## HSPA4, Heat shock 70 kDa protein 4, Bos taurus

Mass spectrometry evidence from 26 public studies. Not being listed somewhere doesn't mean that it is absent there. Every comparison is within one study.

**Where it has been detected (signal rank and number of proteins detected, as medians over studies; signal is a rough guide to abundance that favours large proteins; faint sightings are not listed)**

- MDBK cells (Bos taurus with Caprine alphaherpesvirus 1) [no. 45 of 3100 (1 study)]
- MDBK cells [no. 52 of 3100 (1 study)]
- arcuate nucleus [no. 120 of 4300 (1 study)]
- 4-6 cell embryo [no. 80 of 1600 (1 study)]
- 8-12 cell embryo [no. 95 of 1600 (1 study)]
- rumen epithelium [no. 140 of 3000 (1 study)]
- blastocyst [no. 130 of 2200 (2 studies, 110 to 150)]
- kidney [no. 260 of 5200 (1 study)]
- embryo [no. 170 of 1700 (1 study)]
- testis [no. 270 of 4400 (1 study)]
- granulosa cells [no. 260 of 4100 (1 study)]
- corpus luteum [no. 190 of 1700 (1 study)]
- anterior pituitary [no. 320 of 3800 (1 study)]
- myoblasts [no. 390 of 4800 (1 study)]
- cerebral cortex [no. 230 of 1200 (1 study)]
- submandibular gland [no. 430 of 3100 (1 study)]
- oocytes [no. 210 of 700 (2 studies, 57 to 360)]
- endometrial epithelial cells [no. 440 of 1700 (1 study)]
- cumulus cells [no. 580 of 2100 (1 study)]
- vitreous humor [no. 540 of 1200 (1 study)]
- skeletal muscle [no. 640 of 940 (1 study)]
- milk somatic cells [no. 880 of 1500 (1 study)]

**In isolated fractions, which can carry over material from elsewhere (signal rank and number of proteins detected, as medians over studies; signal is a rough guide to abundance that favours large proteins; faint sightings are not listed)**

- BL20 cells, extracellular vesicles (Bos taurus with Theileria annulata) [no. 64 of 810 (1 study)]
- lens cortex, insoluble fraction [no. 240 of 1200 (1 study)]
- rod outer segments, membranes [no. 370 of 2900 (1 study)]
- uterine fluid, extracellular vesicles [no. 400 of 2100 (1 study)]
- oviduct, decellularized extracellular matrix [no. 740 of 2500 (1 study)]